Neurospora crassa NCU00838 3-dehydroshikimate dehydratase

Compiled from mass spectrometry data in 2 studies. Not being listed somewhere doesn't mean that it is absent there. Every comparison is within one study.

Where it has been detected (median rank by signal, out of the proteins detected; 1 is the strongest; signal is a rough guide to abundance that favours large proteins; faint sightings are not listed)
  conidia; rank 630 of 3600 (1 study)
  mycelium; rank 1100 of 3600 (1 study)
  cultured cells; rank 2300 of 3600 (1 study)